**C44B7.5 (Uncharacterized protein C44B7.5) in Caenorhabditis elegans**

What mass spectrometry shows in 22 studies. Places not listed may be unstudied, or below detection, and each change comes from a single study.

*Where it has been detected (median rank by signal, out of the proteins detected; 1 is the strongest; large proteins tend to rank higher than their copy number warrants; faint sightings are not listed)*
  adult worm; rank 320 of 1900 (1 study)
  young adult; rank 960 of 5400 (1 study)
  germline; rank 350 of 720 (1 study)
  whole body; rank 1300 of 5100 (5 studies, 800 to 1600)
  whole animal; rank 1300 of 5000 (3 studies, 740 to 1400)
  whole worm; rank 750 of 1400 (1 study)
  whole organism; rank 1300 of 4100 (6 studies, 630 to 2400)
  embryo; rank 950 of 1900 (1 study)
  gravid adult; rank 1800 of 3400 (1 study)
  gonad; rank 1600 of 2500 (1 study)

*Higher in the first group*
  adult day 10 vs adult day 5, in single whole adult Caenorhabditis elegans worms: 2.9-fold (n=10)
  day 6 vs day 0, wild type, in insoluble protein aggregates from Caenorhabditis elegans: 2.2-fold (n=3)
  day 5 vs day 1 of adulthood, wild type, in whole adult C. elegans worms: 2.6-fold (n=4)
  day 15 vs day 1 of adulthood, wild type, in whole adult C. elegans worms: 4.7-fold (n=4)
  adult day 12 vs adult day 2, both control RNAi, in whole adult Caenorhabditis elegans worms fed E. coli HT115: 4.6-fold (n=5)

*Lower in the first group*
  mobility class C vs mobility class A, in single whole aged Caenorhabditis elegans worms: 1.7-fold (n=10)
  mobility class C vs mobility class B, in single whole aged Caenorhabditis elegans worms: 1.5-fold (n=10)

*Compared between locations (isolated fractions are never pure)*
  gonad vs intestine, tissue pooled from five worms, in Caenorhabditis elegans: 7.7-fold higher (n=4)